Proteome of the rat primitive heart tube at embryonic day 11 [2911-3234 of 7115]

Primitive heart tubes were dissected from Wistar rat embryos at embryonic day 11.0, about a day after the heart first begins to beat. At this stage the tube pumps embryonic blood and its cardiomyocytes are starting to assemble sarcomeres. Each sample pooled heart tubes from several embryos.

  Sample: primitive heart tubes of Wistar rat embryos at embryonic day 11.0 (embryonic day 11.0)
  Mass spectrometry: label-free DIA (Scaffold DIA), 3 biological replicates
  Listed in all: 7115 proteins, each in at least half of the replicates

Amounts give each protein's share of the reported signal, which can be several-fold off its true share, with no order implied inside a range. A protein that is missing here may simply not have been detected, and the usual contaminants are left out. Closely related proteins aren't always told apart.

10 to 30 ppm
  Aars2
  Aasdhppt
  Aatf
  Abraxas2
  Acap2
  Actr10
  Adi1
  Ahsa2
  Aldh5a1
  Aldh6a1
  Alg5
  Ankmy2
  Ankrd1
  Apoo
  Arfgap3
  Arhgap28
  Arhgap29
  Arrb1
  Arvcf
  Atf7ip
  Atg2b
  Atg7
  Atp2a1
  Atp8a1
  Atpaf2
  Auh
  Bax
  Baz2a
  Bche
  Bnip1
  Bptf
  Brcc3
  Brd2
  Capg
  Casp3
  Casp9
  Cbl
  Cd93
  Cdc26
  Cdc27
  Cert1
  Ces1c
  Chchd4
  Cip2a
  Cmas
  Cmss1
  Cnot3
  Crebbp
  Cryab
  Crybg3
  Csnk1d
  Csnk1g3
  Cwc22
  Cwc27
  Cyp20a1
  Dab2ip
  Dcps
  Ddx31
  Ddx51
  Dennd10
  Dhrs7b
  Dnaja4
  Dnajb12
  Dnajc17
  Dock6
  Dot1l
  Dpf3
  Dusp9
  Eci2
  Egln1
  Elovl5
  Eno2
  Ep400
  Ephb2
  Erbb2
  Eri1
  Exoc2
  Exoc8
  F11r
  Fam107b
  Fam120b
  Fam171a1
  Fam32a
  Fam83d
  Fastkd2
  Fdft1
  Fkbp15
  Focad
  Fundc2
  Gak
  Glipr2
  Gmnn
  Gnao1
  Gns
  Gpaa1
  Gpsm1
  Gtf3c2
  Gtf3c5
  Gulp1
  Hagh
  Haus3
  Hcn4
  Herc2
  Hexim1
  Hsd11b2
  Hsdl1
  Htra2
  Icam2
  Igfbp5
  Igg-2a
  Igh-1a
  Ints9
  Irf2bp1
  Isy1
  Jam3
  Jph2
  Kat7
  Kcnj5
  Kdm5b
  Keap1
  Kif1c
  Kif20a
  Kirrel1
  Klc4
  Knop1
  Kpna3
  Kras
  L2hgdh
  Lamtor1
  Ldb1
  Lima1
  Limch1
  Lipa
  LOC100910540
  LOC100912599
  Lrrc4b
  Lzic
  Map1a
  Map2k2
  Map3k4
  Marchf5
  Mark2
  Mavs
  Mccc1
  Mdp1
  Meaf6
  Mecp2
  Med12
  Med23
  Med24
  Memo1
  Mettl16
  Mmp14
  Mmut
  Mrc2
  Mre11
  Mrpl13
  Mrpl27
  Mrpl39
  Mrpl41
  Mrpl42
  Mrpl58
  Mrpl9
  Mrps10
  Mrps16
  Mrps33
  Msrb3
  Mug1
  Mvk
  N4bp2
  Ncor2
  Ncstn
  Ndc80
  Ndufaf7
  Nfu1
  Nmt2
  Nol10
  Nosip
  Npepl1
  Nptn
  Nradd
  Nrbp1
  Nt5c3b
  Ntan1
  Ntmt1
  Nudcd3
  Nudt10
  Nudt16l1
  Numb
  Nup58
  Nusap1
  Nxn
  Osbpl8
  Otud6b
  P08932 T-kininogen 2
  P20759 Ig gamma-1 chain C region
  Paat
  Pak1ip1
  Pals1
  Pard6b
  Parn
  Parvb
  Paxbp1
  Pbk
  Pbx2
  Pcdh7
  Pcnt
  Pdcd2
  Pex19
  Phactr4
  Phf23
  Phf3
  Phf6
  Pi4k2a
  Pi4ka
  Pigs
  Pik3r4
  Pir
  Plcb4
  Plcd1
  Plvap
  Pms1
  Polr1b
  Polr2c
  Polr3d
  Ppil4
  Ppm1f
  Ppp1r12c
  Ppp4c
  Prpsap1
  Prune1
  Ptges2
  Ptpn2
  Qtrt1
  Rab11fip1
  Rab3gap2
  Rad23a
  Rbm20
  Rbp1
  Rexo2
  RGD1597339
  Ror2
  Rpa3l1
  Rps6kb1
  Rrp1
  Rrp15
  Rsrc2
  Rufy3
  Rybp
  Sall4
  Scamp1
  Scrn3
  Scyl2
  Sec24a
  Sec24d
  Sec62
  Septin6
  Sestd1
  Setd2
  Sgpl1
  Sh2b1
  Shc1
  Shprh
  Slc12a7
  Slc35b2
  Slc43a1
  Smarca1
  Smc5
  Smg6
  Smyd5
  Spast
  Sptbn2
  Srgap2
  Srpk2
  Ssu72
  Sugp2
  Surf6
  Tab1
  Taok1
  Tatdn1
  Tcf20
  Tfdp1
  Tgs1
  Thg1l
  Timeless
  Timm21
  Tle3
  Tmed1
  Tmf1
  Tnks1bp1
  Tom1l2
  Tpd52
  Tra2a
  Trappc2l
  Trim32
  Trim54
  Trim71
  Trmt2a
  Trmt6
  Txndc15
  U2af1
  Uck2
  Uckl1
  Uhrf2
  Urb2
  Usp3
  Vps13a
  Vps28
  Vps51
  Vps52
  Wac
  Wdr43
  Wdr44
  Wdr45b
  Wfikkn2
  Wfs1
  Yju2
  Ythdc1
  Ythdf1
  Zc3h7b
  Zfand6
  Zfp318
  Zfp687
  Zwilch